== Schizosaccharomyces pombe SPAC607.06c, Putative zinc metalloproteinase C607.06c ==

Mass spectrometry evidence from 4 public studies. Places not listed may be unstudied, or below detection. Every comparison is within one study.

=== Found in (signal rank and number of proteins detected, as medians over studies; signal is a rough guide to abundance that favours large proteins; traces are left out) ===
• cultured cells — no. 2200 of 3600 (1 study)

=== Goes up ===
• fission yeast p41-nmt1:slp1 cells grown in EMM; thiamine (4 h, slp1 repression) vs 0 h: 1.7-fold (n=4)
• fission yeast p41-nmt1:slp1 cells grown in EMM; thiamine (5 h, slp1 repression) vs 0 h: 2-fold (n=4)
• fission yeast p41-nmt1:slp1 cells grown in EMM; thiamine (6 h, slp1 repression) vs 0 h: 1.7-fold (n=4)
• Schizosaccharomyces pombe whole-cell lysates; phosphate-free medium for 8 h vs before starvation: 1.5-fold
• Schizosaccharomyces pombe whole-cell lysates; phosphate-free medium for 12 h vs before starvation: 1.5-fold
• Schizosaccharomyces pombe whole-cell lysates; phosphate-free medium for 24 h vs before starvation: 1.6-fold
• culture medium of Schizosaccharomyces pombe cells grown in defined synthetic medium for 12 h; phosphate starvation for 12 h vs phosphate-replete medium: 4.7-fold (n=3)